## Uba6 – Ubiquitin-like modifier-activating enzyme 6, Mus musculus (entries 1 to 173 of 346)

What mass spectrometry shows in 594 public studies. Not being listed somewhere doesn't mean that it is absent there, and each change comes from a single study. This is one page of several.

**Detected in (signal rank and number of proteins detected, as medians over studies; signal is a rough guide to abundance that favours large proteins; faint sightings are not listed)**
spermatocytes: rank 140 of 7000 (1 study)
full-grown oocytes: rank 210 of 3200 (2 studies, 180 to 250)
spermatogonia: rank 290 of 5900 (2 studies, 250 to 340)
2-cell embryo: rank 180 of 1800 (2 studies, 120 to 240)
germinal vesicle oocytes: rank 260 of 3800 (2 studies, 240 to 290)
embryo head: rank 370 of 7400 (1 study)
8-cell embryo: rank 200 of 1900 (4 studies, 160 to 800)
1-cell embryo: rank 220 of 2000 (2 studies, 140 to 300)
ML-1 cells: rank 440 of 7000 (1 study)
4-cell embryo: rank 220 of 1700 (4 studies, 140 to 710)
round spermatids: rank 410 of 6100 (2 studies, 270 to 560)
MutuDC cells: rank 460 of 6400 (1 study)
mini-oocytes: rank 450 of 6000 (1 study)
cortical astrocytes: rank 470 of 6500 (1 study)
metaphase II oocytes: rank 250 of 1600 (1 study)
B16-F10 cells: rank 560 of 7400 (1 study)
lymph node T cells: rank 540 of 7000 (1 study)
B16 cells: rank 490 of 5600 (1 study)
LLC cells: rank 490 of 5500 (1 study)
MII oocytes: rank 430 of 3800 (4 studies, 130 to 830)
testis: rank 540 of 5200 (9 studies, middle half 460 to 650)
NSC-34 cells: rank 600 of 6300 (1 study)
N9 microglia: rank 640 of 6300 (1 study)
late 2-cell embryo: rank 600 of 5200 (2 studies, 470 to 730)
lung fibroblasts: rank 720 of 7100 (1 study)
blood progenitor cells: rank 790 of 8300 (1 study)
embryo: rank 640 of 5400 (2 studies, 510 to 780)
activated B cells: rank 780 of 7800 (2 studies, 550 to 1000)
lung adenocarcinoma cells: rank 660 of 5500 (1 study)
oocytes: rank 400 of 2000 (8 studies, middle half 290 to 540)
late 1-cell embryo: rank 650 of 5200 (2 studies, 520 to 790)
B cells: rank 780 of 6000 (3 studies, 260 to 960)
oocytes and preimplantation embryos: rank 520 of 2600 (1 study)
morula: rank 530 of 2400 (4 studies, 260 to 930)
spleen B cells: rank 830 of 5900 (2 studies, 770 to 900)
gastruloids: rank 770 of 5000 (1 study)
somites: rank 940 of 7500 (1 study)
retinal progenitor cells: rank 770 of 4700 (1 study)
cancer-associated fibroblasts: rank 840 of 5500 (1 study)
head: rank 860 of 5800 (1 study)
kidney medullary cells: rank 740 of 4200 (1 study)
preosteoclasts: rank 860 of 5600 (1 study)
LM3 cells: rank 880 of 5800 (1 study)
anterior presomitic mesoderm: rank 1000 of 7500 (1 study)
tail tendon: rank 620 of 2300 (1 study)
neocortex: rank 930 of 5100 (1 study)
pericytes: rank 920 of 5000 (1 study)
thalamus: rank 1200 of 8800 (1 study)
cytotoxic T cells: rank 1100 of 6600 (5 studies, 980 to 1400)
cortical neurons (Mus musculus with West Nile virus): rank 950 of 4800 (1 study)
CLU177 cells: rank 880 of 4100 (1 study)
preCFU-E bone marrow progenitors: rank 920 of 4400 (1 study)
Ba/F3 cells: rank 970 of 4900 (3 studies, 870 to 1300)
E0771 cells: rank 1100 of 6000 (1 study)
T-cell blasts: rank 890 of 4100 (1 study)
posterior presomitic mesoderm: rank 1200 of 7400 (1 study)
pancreas: rank 1200 of 7000 (3 studies, 540 to 2000)
preMegE bone marrow progenitors: rank 910 of 4200 (1 study)
spleen T cells: rank 820 of 3300 (1 study)
activated CD4+ T cells: rank 960 of 4600 (2 studies, 900 to 1000)
iKras PDAC cells: rank 1000 of 5100 (1 study)
T cells: rank 1100 of 6100 (3 studies, 780 to 1500)
MIN6 cells: rank 1100 of 5600 (2 studies, 860 to 1300)
embryonic stem cells: rank 1000 of 5000 (25 studies, middle half 750 to 1800)
bone marrow pro/pre-B cells: rank 960 of 4200 (1 study)
Th2 cells: rank 1300 of 7200 (2 studies, 890 to 1700)
dorsal root ganglion: rank 1300 of 7900 (3 studies, 190 to 2300)
fibroblasts: rank 1200 of 6400 (2 studies, 1100 to 1400)
Hepa 1-6 cells: rank 1300 of 7800 (1 study)
glomeruli: rank 1500 of 9700 (1 study)
MH22a cells: rank 1200 of 6300 (1 study)
colon epithelial cells: rank 1200 of 5800 (4 studies, 620 to 3000)
monocytic MDSCs: rank 670 of 1900 (1 study)
CGR8 cells: rank 1200 of 6000 (1 study)
primary neurons: rank 1500 of 9200 (1 study)
forebrain: rank 1400 of 7600 (1 study)
liver sinusoidal endothelial cells: rank 1300 of 6500 (1 study)
lens fiber cells: rank 770 of 2300 (1 study)
NIH-3T3 cells: rank 1100 of 4900 (7 studies, 920 to 2700)
corpus callosum: rank 1200 of 5100 (2 studies, 770 to 1500)
small cell lung cancer cells: rank 1200 of 5700 (1 study)
sperm: rank 1100 of 4200 (3 studies, 1000 to 1500)
natural killer cells: rank 1100 of 4600 (1 study)
C2C12 cells: rank 1300 of 6100 (2 studies, 1100 to 1500)
CD4+ T cells: rank 1400 of 6600 (8 studies, middle half 930 to 1900)
spinal cord neural stem cells: rank 1200 of 5400 (1 study)
AML cells: rank 1300 of 5600 (1 study)
activated splenocytes: rank 1200 of 5000 (1 study)
lens: rank 950 of 3100 (2 studies, 830 to 1100)
reprogrammed hepatocytes: rank 1100 of 3800 (1 study)
peritoneal mast cells: rank 1200 of 4700 (1 study)
γδT17 cells: rank 1400 of 6100 (1 study)
tenocytes: rank 1400 of 6200 (1 study)
sciatic nerve: rank 1300 of 5500 (6 studies, 520 to 2600)
pancreatic islets: rank 1400 of 5900 (5 studies, 990 to 1600)
C2C12 myoblasts: rank 750 of 1700 (1 study)
paw skin: rank 1500 of 6900 (2 studies, 1200 to 1900)
bone marrow: rank 1400 of 6200 (3 studies, 620 to 2100)
bone marrow inflammatory monocytes: rank 1500 of 6700 (1 study)
lineage-negative bone marrow cells: rank 1200 of 4000 (1 study)
naive CD4+ T cells: rank 1100 of 3500 (4 studies, 850 to 1300)
prefrontal cortex: rank 1400 of 5600 (4 studies, 1200 to 1500)
bEnd.3 cells: rank 1400 of 5300 (2 studies, 1100 to 1600)
peritoneal exudate cells: rank 1300 of 4700 (1 study)
skin fibroblasts: rank 1400 of 5400 (1 study)
podocytes: rank 1400 of 5500 (2 studies, 810 to 2000)
mIMCD-3 cells: rank 1400 of 5100 (2 studies, 1100 to 1600)
embryonic fibroblasts: rank 1400 of 5500 (23 studies, middle half 910 to 1700)
reticulocytes: rank 870 of 2000 (1 study)
pluripotent stem cells: rank 1600 of 7000 (1 study)
spleen: rank 1600 of 6600 (11 studies, middle half 1200 to 1900)
alveolar macrophages: rank 1300 of 4000 (1 study)
pancreatic epithelial cells: rank 1500 of 5400 (1 study)
diaphragm: rank 1600 of 6100 (1 study)
neural progenitor cells: rank 1400 of 4600 (2 studies, 1200 to 1600)
IMG microglial cells: rank 1800 of 7700 (2 studies, 1600 to 1900)
pancreatic cancer organoids: rank 1500 of 5100 (1 study)
midbrain: rank 1500 of 5100 (1 study)
bone marrow-derived macrophages: rank 1500 of 5100 (11 studies, middle half 750 to 1800)
muscle satellite cells: rank 1100 of 2700 (1 study)
neuroblastoma tumor: rank 1900 of 8200 (2 studies, 1100 to 2700)
naive CD8+ T cells: rank 1400 of 4700 (2 studies, 1400 to 1500)
fetal liver HSPCs: rank 1300 of 3800 (1 study)
immortalized bone marrow-derived macrophages: rank 1500 of 5100 (3 studies, 920 to 2000)
BV-2 cells: rank 1700 of 6100 (4 studies, 1200 to 2500)
immortalized macrophages: rank 1300 of 3400 (2 studies, 1100 to 1500)
CD8+ T cells: rank 1800 of 6500 (14 studies, middle half 1200 to 2000)
brain: rank 1700 of 5600 (37 studies, middle half 1300 to 2400)
Hoxb8-derived macrophages: rank 1600 of 5100 (2 studies, 1300 to 1900)
primary myoblasts: rank 1700 of 6000 (1 study)
nucleus pulposus: rank 1500 of 4300 (1 study)
ovary: rank 1900 of 6900 (2 studies, 1200 to 2500)
spinal cord stem cell cultures: rank 1600 of 4900 (1 study)
blastocyst: rank 1500 of 4300 (4 studies, 660 to 2400)
hepatocytes: rank 2000 of 7600 (3 studies, 750 to 4900)
embryonic cerebral cortex: rank 1800 of 6200 (2 studies, 1700 to 1900)
dorsal root ganglion macrophages: rank 1000 of 1900 (1 study)
RAW264.7 cells: rank 1700 of 5300 (3 studies, 910 to 2000)
pre-B cells: rank 1300 of 3000 (2 studies, 920 to 1600)
bone marrow neutrophils: rank 1500 of 4000 (3 studies, 1100 to 2200)
KPK cells: rank 1400 of 3700 (1 study)
cerebral cortex: rank 1900 of 6300 (11 studies, middle half 1400 to 2400)
cardiac outflow tract: rank 1900 of 6200 (1 study)
muscle: rank 1400 of 3500 (1 study)
hypothalamus: rank 1900 of 6200 (6 studies, 1200 to 3200)
quadriceps muscle: rank 1600 of 4700 (2 studies, 1100 to 2200)
cortex: rank 1800 of 5400 (2 studies, 1700 to 1900)
hematopoietic progenitor cells: rank 2000 of 6600 (1 study)
Hoxb8 progenitor cells: rank 1700 of 4800 (1 study)
lung tumor: rank 1800 of 5000 (2 studies, 1600 to 1900)
cortical neurons: rank 1900 of 5500 (7 studies, 960 to 2800)
gastric epithelial cells: rank 1700 of 4400 (1 study)
Hoxb8-FL cells: rank 1300 of 2600 (1 study)
cortical projection neurons: rank 960 of 1400 (1 study)
MPC3 cells: rank 1300 of 2500 (1 study)
neural retina: rank 2000 of 6200 (2 studies, 1600 to 2400)
olfactory bulb: rank 1800 of 4800 (2 studies, 1400 to 2100)
lung: rank 2000 of 6300 (15 studies, middle half 1800 to 2600)
hippocampus: rank 1800 of 4800 (29 studies, middle half 1600 to 2300)
Neuro-2a cells: rank 2100 of 6900 (3 studies, 1800 to 4900)
striatum: rank 1900 of 5700 (7 studies, 1000 to 2900)
skin: rank 1900 of 5500 (2 studies, 1700 to 2200)
calvarial osteoblasts: rank 1800 of 4800 (1 study)
peripheral nerve: rank 1400 of 2900 (1 study)
spinal cord macrophages: rank 2400 of 8400 (1 study)
nucleus accumbens: rank 1900 of 5400 (1 study)
blood basophils: rank 1600 of 3700 (1 study)
visceral adipose tissue: rank 2500 of 8700 (1 study)
marginal zone B cells: rank 1800 of 4900 (1 study)
splenic marginal zone B cells: rank 1800 of 4900 (1 study)
CT26 cells: rank 1200 of 2100 (1 study)
back skin: rank 1600 of 3600 (1 study)
saliva: rank 1400 of 2700 (1 study)